== SND1 (Staphylococcal nuclease domain-containing protein) in Macaca fascicularis [A0A2K5WL07] ==

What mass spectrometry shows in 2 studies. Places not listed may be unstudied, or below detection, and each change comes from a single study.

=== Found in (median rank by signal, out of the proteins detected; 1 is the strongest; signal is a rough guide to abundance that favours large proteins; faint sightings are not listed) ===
  spinal cord: no. 940 of 5200 (1 study)
  cerebral cortex: no. 1300 of 5300 (1 study)

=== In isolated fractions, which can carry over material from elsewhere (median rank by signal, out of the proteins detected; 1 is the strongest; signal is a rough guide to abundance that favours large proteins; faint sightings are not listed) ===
  cerebral cortex, synaptosomes: no. 1100 of 7900 (1 study)